# hisA (1-(5-phosphoribosyl)-5-[(5-phosphoribosylamino)methylideneamino] imidazole-4-carboxamide isomerase) in Zymomonas mobilis [Q5NMD5]

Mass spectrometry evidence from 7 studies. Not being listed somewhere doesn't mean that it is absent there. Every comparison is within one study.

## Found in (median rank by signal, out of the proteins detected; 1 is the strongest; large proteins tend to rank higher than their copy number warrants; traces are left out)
cultured cells: no. 340 of 1500 (7 studies, 290 to 470)

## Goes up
100% hydrolysate vs minimal medium, in Zymomonas mobilis ZM4 cultures grown anaerobically: 1.8-fold (n=3)

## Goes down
cellobiose-adapted growth vs glucose growth, in cell pellets of Zymomonas mobilis ZM4 expressing Caulobacter crescentus glycosyl hydrolase GH3: 1.7-fold (n=3)
cellobiose-adapted growth vs glucose growth, in extracellular fraction (culture supernatant) of Zymomonas mobilis ZM4 expressing Caulobacter crescentus glycosyl hydrolase GH3: 1.7-fold (n=3)
aerobic vs anaerobic growth, rich medium, stationary phase, in Zymomonas mobilis ZM4 cells grown in rich medium with glucose: 1.6-fold (n=3)